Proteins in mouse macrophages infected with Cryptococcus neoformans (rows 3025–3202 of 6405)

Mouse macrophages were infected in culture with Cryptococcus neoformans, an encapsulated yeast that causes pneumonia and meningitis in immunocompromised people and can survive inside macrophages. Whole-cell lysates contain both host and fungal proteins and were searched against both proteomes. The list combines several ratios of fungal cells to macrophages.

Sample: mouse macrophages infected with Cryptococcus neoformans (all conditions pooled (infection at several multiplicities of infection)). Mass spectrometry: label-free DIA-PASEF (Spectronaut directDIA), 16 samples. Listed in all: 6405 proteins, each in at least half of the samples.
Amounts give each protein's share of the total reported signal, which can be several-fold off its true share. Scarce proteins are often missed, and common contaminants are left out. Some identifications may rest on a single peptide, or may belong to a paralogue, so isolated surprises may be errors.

| rank | symbol | name | organism | share (ppm) | detected in |
| --- | --- | --- | --- | --- | --- |
| 3025 | Abcd1 | ATP-binding cassette sub-family D member 1 | Mus musculus | 25 | 16/16 |
| 3026 | Uprt | Uracil phosphoribosyltransferase homolog | Mus musculus | 25 | 16/16 |
| 3027 | Timm17a | Mitochondrial import inner membrane translocase subunit Tim17-A | Mus musculus | 25 | 16/16 |
| 3028 | Tstd3 | Thiosulfate sulfurtransferase/rhodanese-like domain-containing protein 3 | Mus musculus | 25 | 16/16 |
| 3029 | Senp3 | Sentrin-specific protease 3 | Mus musculus | 25 | 16/16 |
| 3030 | Pih1d1 | PIH1 domain-containing protein 1 | Mus musculus | 25 | 16/16 |
| 3031 | LRWD1 | Leucine-rich repeat and WD repeat-containing protein 1 | Mus musculus | 25 | 16/16 |
| 3032 | Usp47 | Ubiquitin carboxyl-terminal hydrolase 47 | Mus musculus | 25 | 16/16 |
| 3033 | Cggbp1 | CGG triplet repeat-binding protein 1 | Mus musculus | 25 | 16/16 |
| 3034 | Supv3l1 | ATP-dependent RNA helicase SUPV3L1, mitochondrial | Mus musculus | 25 | 16/16 |
| 3035 | Srsf10 | Serine/arginine-rich splicing factor 10 | Mus musculus | 25 | 16/16 |
| 3036 | Abcg1 | ATP-binding cassette sub-family G member 1 | Mus musculus | 25 | 16/16 |
| 3037 | RtcA | RNA 3'-terminal phosphate cyclase | Mus musculus | 25 | 16/16 |
| 3038 | Emd | Emerin | Mus musculus | 25 | 16/16 |
| 3039 | Card9 | Caspase recruitment domain-containing protein 9 | Mus musculus | 25 | 16/16 |
| 3040 | Chtop | Chromatin target of PRMT1 protein | Mus musculus | 25 | 16/16 |
| 3041 | Ca13 | Carbonic anhydrase 13 | Mus musculus | 25 | 16/16 |
| 3042 | Anapc4 | Anaphase-promoting complex subunit 4 | Mus musculus | 25 | 16/16 |
| 3043 | Ercc6l | DNA excision repair protein ERCC-6-like | Mus musculus | 25 | 16/16 |
| 3044 | URA5 | Orotate phosphoribosyltransferase | Cryptococcus neoformans | 25 | 16/16 |
| 3045 | Ddhd2 | Triacylglycerol hydrolase DDHD2 | Mus musculus | 25 | 16/16 |
| 3046 | Sympk | Symplekin | Mus musculus | 25 | 16/16 |
| 3047 | Mob4 | MOB-like protein phocein | Mus musculus | 25 | 16/16 |
| 3048 | Ndufc2 | NADH dehydrogenase [ubiquinone] 1 subunit C2 | Mus musculus | 25 | 16/16 |
| 3049 | Pts | 6-pyruvoyl tetrahydrobiopterin synthase | Mus musculus | 25 | 16/16 |
| 3050 | Ppan | Suppressor of SWI4 1 homolog | Mus musculus | 25 | 16/16 |
| 3051 | FPR4 | FK506-binding protein 4 | Cryptococcus neoformans | 25 | 16/16 |
| 3052 | Mtarc2 | Mitochondrial amidoxime reducing component 2 | Mus musculus | 25 | 16/16 |
| 3053 | Kdsr | 3-ketodihydrosphingosine reductase | Mus musculus | 25 | 16/16 |
| 3054 | Rnf20 | E3 ubiquitin-protein ligase BRE1A | Mus musculus | 25 | 16/16 |
| 3055 | Mrpl35 | Large ribosomal subunit protein bL35m | Mus musculus | 25 | 16/16 |
| 3056 | Kif4 | Chromosome-associated kinesin KIF4 | Mus musculus | 25 | 16/16 |
| 3057 | Rlig1 | RNA ligase 1 | Mus musculus | 25 | 15/16 |
| 3058 | Slfn9 | Schlafen family member 9 | Mus musculus | 25 | 16/16 |
| 3059 | Hypk | Huntingtin-interacting protein K | Mus musculus | 25 | 16/16 |
| 3060 | Q8C5K5 | Uncharacterized protein CXorf38 homolog | Mus musculus | 25 | 16/16 |
| 3061 | Retsat | All-trans-retinol 13,14-reductase | Mus musculus | 25 | 16/16 |
| 3062 | Dnaaf5 | Dynein axonemal assembly factor 5 | Mus musculus | 25 | 16/16 |
| 3063 | Apobec1 | C->U-editing enzyme APOBEC-1 | Mus musculus | 25 | 16/16 |
| 3064 | Ndc80 | Kinetochore protein NDC80 homolog | Mus musculus | 25 | 16/16 |
| 3065 | Rab3gap1 | Rab3 GTPase-activating protein catalytic subunit | Mus musculus | 25 | 16/16 |
| 3066 | Stoml2 | Stomatin-like protein 2, mitochondrial | Mus musculus | 25 | 16/16 |
| 3067 | Get4 | Golgi to ER traffic protein 4 homolog | Mus musculus | 25 | 16/16 |
| 3068 | Mrps21 | Small ribosomal subunit protein bS21m | Mus musculus | 25 | 16/16 |
| 3069 | Cip2a | Protein CIP2A | Mus musculus | 25 | 16/16 |
| 3070 | Gid8 | Glucose-induced degradation protein 8 homolog | Mus musculus | 25 | 16/16 |
| 3071 | Mars2 | Methionine--tRNA ligase, mitochondrial | Mus musculus | 25 | 16/16 |
| 3072 | Fam83g | Protein FAM83G | Mus musculus | 25 | 16/16 |
| 3073 | Dnmt3a | DNA (cytosine-5)-methyltransferase 3A | Mus musculus | 25 | 16/16 |
| 3074 | CNG03280 | Glucose-6-phosphate 1-dehydrogenase | Cryptococcus neoformans | 25 | 16/16 |
| 3075 | Timm29 | Mitochondrial import inner membrane translocase subunit Tim29 | Mus musculus | 25 | 16/16 |
| 3076 | CNB01310 | NADH-ubiquinone oxidoreductase 78 kDa subunit, mitochondrial | Cryptococcus neoformans | 25 | 16/16 |
| 3077 | Csnk1a1 | Casein kinase I isoform alpha | Mus musculus | 25 | 16/16 |
| 3078 | Cwc15 | Spliceosome-associated protein CWC15 homolog | Mus musculus | 25 | 16/16 |
| 3079 | Lcp2 | Lymphocyte cytosolic protein 2 | Mus musculus | 25 | 16/16 |
| 3080 | Rad1 | Cell cycle checkpoint protein RAD1 | Mus musculus | 25 | 16/16 |
| 3081 | Ints11 | Integrator complex subunit 11 | Mus musculus | 25 | 16/16 |
| 3082 | CND05160 | Heat shock protein HSP60, putative | Cryptococcus neoformans | 25 | 15/16 |
| 3083 | Tbcb | Tubulin-folding cofactor B | Mus musculus | 25 | 16/16 |
| 3084 | Timeless | Protein timeless homolog | Mus musculus | 25 | 16/16 |
| 3085 | Ntmt1 | N-terminal Xaa-Pro-Lys N-methyltransferase 1 | Mus musculus | 25 | 16/16 |
| 3086 | CNN00690 | Expressed protein | Cryptococcus neoformans | 25 | 16/16 |
| 3087 | Ssbp1 | Single-stranded DNA-binding protein, mitochondrial | Mus musculus | 25 | 16/16 |
| 3088 | Ntpcr | Cancer-related nucleoside-triphosphatase homolog | Mus musculus | 25 | 16/16 |
| 3089 | Smap2 | Stromal membrane-associated protein 2 | Mus musculus | 25 | 16/16 |
| 3090 | Tox4 | TOX high mobility group box family member 4 | Mus musculus | 25 | 16/16 |
| 3091 | Polr3f | DNA-directed RNA polymerase III subunit RPC6 | Mus musculus | 25 | 16/16 |
| 3092 | Ccs | Copper chaperone for superoxide dismutase | Mus musculus | 25 | 16/16 |
| 3093 | Nipbl | Nipped-B-like protein | Mus musculus | 25 | 16/16 |
| 3094 | Ppp2r5c | Serine/threonine-protein phosphatase 2A 56 kDa regulatory subunit gamma isoform | Mus musculus | 25 | 16/16 |
| 3095 | Yipf4 | Protein YIPF4 | Mus musculus | 25 | 16/16 |
| 3096 | CNA07740 | Acetyl-coenzyme A synthetase | Cryptococcus neoformans | 25 | 12/16 |
| 3097 | Dr1 | Protein Dr1 | Mus musculus | 25 | 16/16 |
| 3098 | Cdipt | CDP-diacylglycerol--inositol 3-phosphatidyltransferase | Mus musculus | 25 | 16/16 |
| 3099 | Zng1 | Zinc-regulated GTPase metalloprotein activator 1 | Mus musculus | 25 | 16/16 |
| 3100 | Pdpr | Pyruvate dehydrogenase phosphatase regulatory subunit, mitochondrial | Mus musculus | 25 | 16/16 |
| 3101 | CNH02030 | Cytochrome b5, putative | Cryptococcus neoformans | 25 | 12/16 |
| 3102 | Pclaf | PCNA-associated factor | Mus musculus | 25 | 16/16 |
| 3103 | CNB05510 | 60s ribosomal protein, putative | Cryptococcus neoformans | 25 | 16/16 |
| 3104 | Akap10 | A-kinase anchor protein 10, mitochondrial | Mus musculus | 25 | 16/16 |
| 3105 | CNG03240 | RRM domain-containing protein | Cryptococcus neoformans | 25 | 16/16 |
| 3106 | Nhp2 | H/ACA ribonucleoprotein complex subunit 2 | Mus musculus | 25 | 16/16 |
| 3107 | Casp7 | Caspase-7 | Mus musculus | 25 | 16/16 |
| 3108 | Q91V76 | Ester hydrolase C11orf54 homolog | Mus musculus | 24 | 16/16 |
| 3109 | Pcyox1l | Prenylcysteine oxidase 1-like | Mus musculus | 24 | 16/16 |
| 3110 | CNG00370 | Expressed protein | Cryptococcus neoformans | 24 | 16/16 |
| 3111 | Cfap20 | Cilia- and flagella-associated protein 20 | Mus musculus | 24 | 16/16 |
| 3112 | Polr3g | DNA-directed RNA polymerase III subunit RPC7 | Mus musculus | 24 | 16/16 |
| 3113 | Anln | Anillin | Mus musculus | 24 | 16/16 |
| 3114 | Mbd2 | Methyl-CpG-binding domain protein 2 | Mus musculus | 24 | 16/16 |
| 3115 | Banf1 | Barrier-to-autointegration factor | Mus musculus | 24 | 16/16 |
| 3116 | Ankfy1 | Rabankyrin-5 | Mus musculus | 24 | 16/16 |
| 3117 | Ufsp2 | Ufm1-specific protease 2 | Mus musculus | 24 | 16/16 |
| 3118 | Dph5 | Diphthine methyl ester synthase | Mus musculus | 24 | 16/16 |
| 3119 | Xrcc6 | X-ray repair cross-complementing protein 6 | Mus musculus | 24 | 16/16 |
| 3120 | Cyth3/Cyth2/Cyth1 | Cytohesin-3 | Mus musculus | 24 | 16/16 |
| 3121 | Cbr4 | 3-oxoacyl-[acyl-carrier-protein] reductase | Mus musculus | 24 | 16/16 |
| 3122 | Mical1 | [F-actin]-monooxygenase MICAL1 | Mus musculus | 24 | 16/16 |
| 3123 | Ndufb4 | NADH dehydrogenase [ubiquinone] 1 beta subcomplex subunit 4 | Mus musculus | 24 | 16/16 |
| 3124 | Acot8 | Acyl-coenzyme A thioesterase 8 | Mus musculus | 24 | 16/16 |
| 3125 | Zbtb7a | Zinc finger and BTB domain-containing protein 7A | Mus musculus | 24 | 16/16 |
| 3126 | Selenbp1 | Methanethiol oxidase | Mus musculus | 24 | 16/16 |
| 3127 | Bag5 | BAG family molecular chaperone regulator 5 | Mus musculus | 24 | 16/16 |
| 3128 | Stt3b | Dolichyl-diphosphooligosaccharide--protein glycosyltransferase subunit STT3B | Mus musculus | 24 | 16/16 |
| 3129 | Spg7 | Mitochondrial inner membrane m-AAA protease component paraplegin | Mus musculus | 24 | 16/16 |
| 3130 | CNG00790 | Phosphoserine phosphatase | Cryptococcus neoformans | 24 | 16/16 |
| 3131 | Flvcr1 | Choline/ethanolamine transporter FLVCR1 | Mus musculus | 24 | 16/16 |
| 3132 | Cenpe | Centromere-associated protein E | Mus musculus | 24 | 16/16 |
| 3133 | Spast | Spastin | Mus musculus | 24 | 16/16 |
| 3134 | Soat1 | Sterol O-acyltransferase 1 | Mus musculus | 24 | 16/16 |
| 3135 | TIM8 | Mitochondrial import inner membrane translocase subunit TIM8 | Cryptococcus neoformans | 24 | 15/16 |
| 3136 | Commd8 | COMM domain-containing protein 8 | Mus musculus | 24 | 16/16 |
| 3137 | Ints2 | Integrator complex subunit 2 | Mus musculus | 24 | 16/16 |
| 3138 | Anapc1 | Anaphase-promoting complex subunit 1 | Mus musculus | 24 | 16/16 |
| 3139 | Adrm1 | Proteasomal ubiquitin receptor ADRM1 | Mus musculus | 24 | 16/16 |
| 3140 | Pip4k2c | Phosphatidylinositol 5-phosphate 4-kinase type-2 gamma | Mus musculus | 24 | 16/16 |
| 3141 | Ascc2 | Activating signal cointegrator 1 complex subunit 2 | Mus musculus | 24 | 16/16 |
| 3142 | Cpt2 | Carnitine O-palmitoyltransferase 2, mitochondrial | Mus musculus | 24 | 16/16 |
| 3143 | Ctps2 | CTP synthase 2 | Mus musculus | 24 | 16/16 |
| 3144 | Brk1 | Protein BRICK1 | Mus musculus | 24 | 16/16 |
| 3145 | Rbm12 | RNA-binding protein 12 | Mus musculus | 24 | 16/16 |
| 3146 | Tfe3 | Transcription factor E3 | Mus musculus | 24 | 16/16 |
| 3147 | Sap130 | Histone deacetylase complex subunit SAP130 | Mus musculus | 24 | 16/16 |
| 3148 | Rock1 | Rho-associated protein kinase 1 | Mus musculus | 24 | 16/16 |
| 3149 | Ubr2 | E3 ubiquitin-protein ligase UBR2 | Mus musculus | 24 | 16/16 |
| 3150 | Tex264 | Testis-expressed protein 264 homolog | Mus musculus | 24 | 16/16 |
| 3151 | Arhgap30 | Rho GTPase-activating protein 30 | Mus musculus | 24 | 16/16 |
| 3152 | Dna2 | DNA replication ATP-dependent helicase/nuclease DNA2 | Mus musculus | 24 | 16/16 |
| 3153 | Flot2 | Flotillin-2 | Mus musculus | 24 | 16/16 |
| 3154 | Atg9a | Autophagy-related protein 9A | Mus musculus | 24 | 14/16 |
| 3155 | Atg3 | Ubiquitin-like-conjugating enzyme ATG3 | Mus musculus | 24 | 16/16 |
| 3156 | Polr2i | DNA-directed RNA polymerase II subunit RPB9 | Mus musculus | 24 | 16/16 |
| 3157 | Cyp11b2 | Cytochrome P450 11B2, mitochondrial | Mus musculus | 24 | 16/16 |
| 3158 | Rasal3 | RAS protein activator like-3 | Mus musculus | 24 | 16/16 |
| 3159 | Gripap1 | GRIP1-associated protein 1 | Mus musculus | 24 | 16/16 |
| 3160 | Rars2 | Probable arginine--tRNA ligase, mitochondrial | Mus musculus | 24 | 16/16 |
| 3161 | Trappc2l | Trafficking protein particle complex subunit 2-like protein | Mus musculus | 24 | 16/16 |
| 3162 | Vps33b | Vacuolar protein sorting-associated protein 33B | Mus musculus | 24 | 16/16 |
| 3163 | Snx8 | Sorting nexin-8 | Mus musculus | 24 | 16/16 |
| 3164 | Ghitm | Growth hormone-inducible transmembrane protein | Mus musculus | 24 | 16/16 |
| 3165 | Gdpd1 | Lysophospholipase D GDPD1 | Mus musculus | 24 | 16/16 |
| 3166 | Zfand5 | AN1-type zinc finger protein 5 | Mus musculus | 24 | 16/16 |
| 3167 | CNC00160 | phosphopyruvate hydratase | Cryptococcus neoformans | 24 | 16/16 |
| 3168 | CND02960 | 40S ribosomal protein S17 | Cryptococcus neoformans | 24 | 16/16 |
| 3169 | Lrrc41 | Leucine-rich repeat-containing protein 41 | Mus musculus | 24 | 16/16 |
| 3170 | Mrpl27 | Large ribosomal subunit protein bL27m | Mus musculus | 24 | 16/16 |
| 3171 | Pecr | Peroxisomal trans-2-enoyl-CoA reductase | Mus musculus | 24 | 16/16 |
| 3172 | Irgq | Immunity-related GTPase family Q protein | Mus musculus | 24 | 16/16 |
| 3173 | Adam10 | Disintegrin and metalloproteinase domain-containing protein 10 | Mus musculus | 24 | 16/16 |
| 3174 | Calu | Calumenin | Mus musculus | 24 | 16/16 |
| 3175 | Gng2 | Guanine nucleotide-binding protein G(I)/G(S)/G(O) subunit gamma-2 | Mus musculus | 24 | 16/16 |
| 3176 | Ccdc86 | Coiled-coil domain-containing protein 86 | Mus musculus | 24 | 16/16 |
| 3177 | Polrmt | DNA-directed RNA polymerase, mitochondrial | Mus musculus | 24 | 16/16 |
| 3178 | Ydjc | Carbohydrate deacetylase | Mus musculus | 24 | 16/16 |
| 3179 | CNH03110 | Expressed protein | Cryptococcus neoformans | 24 | 15/16 |
| 3180 | Ermp1 | Endoplasmic reticulum metallopeptidase 1 | Mus musculus | 24 | 16/16 |
| 3181 | P2rx7 | P2X purinoceptor 7 | Mus musculus | 24 | 16/16 |
| 3182 | Ints4 | Integrator complex subunit 4 | Mus musculus | 24 | 16/16 |
| 3183 | Pcyt1a | Choline-phosphate cytidylyltransferase A | Mus musculus | 24 | 16/16 |
| 3184 | Msmo1 | Methylsterol monooxygenase 1 | Mus musculus | 24 | 16/16 |
| 3185 | Tom1 | Target of Myb1 membrane trafficking protein | Mus musculus | 24 | 16/16 |
| 3186 | Ppm1f | Protein phosphatase 1F | Mus musculus | 23 | 16/16 |
| 3187 | Tecta | Alpha-tectorin | Mus musculus | 23 | 16/16 |
| 3188 | Lclat1 | Lysocardiolipin acyltransferase 1 | Mus musculus | 23 | 16/16 |
| 3189 | Ubr7 | Putative E3 ubiquitin-protein ligase UBR7 | Mus musculus | 23 | 16/16 |
| 3190 | Rnf7 | RING-box protein 2 | Mus musculus | 23 | 16/16 |
| 3191 | CNH00920 | asparagine synthase (glutamine-hydrolyzing) | Cryptococcus neoformans | 23 | 16/16 |
| 3192 | Trex1 | Three-prime repair exonuclease 1 | Mus musculus | 23 | 16/16 |
| 3193 | Dnajc19 | Mitochondrial import inner membrane translocase subunit TIM14 | Mus musculus | 23 | 16/16 |
| 3194 | Rpap1 | RNA polymerase II-associated protein 1 | Mus musculus | 23 | 16/16 |
| 3195 | Nutf2 | Nuclear transport factor 2 | Mus musculus | 23 | 16/16 |
| 3196 | Galnt2 | Polypeptide N-acetylgalactosaminyltransferase 2 | Mus musculus | 23 | 16/16 |
| 3197 | Stx6 | Syntaxin-6 | Mus musculus | 23 | 16/16 |
| 3198 | Ppm1a | Protein phosphatase 1A | Mus musculus | 23 | 16/16 |
| 3199 | Metap1d | Methionine aminopeptidase 1D, mitochondrial | Mus musculus | 23 | 16/16 |
| 3200 | Hsd17b11 | Estradiol 17-beta-dehydrogenase 11 | Mus musculus | 23 | 16/16 |
| 3201 | Smpd4 | Sphingomyelin phosphodiesterase 4 | Mus musculus | 23 | 16/16 |
| 3202 | Pop4 | Ribonuclease P protein subunit p29 | Mus musculus | 23 | 16/16 |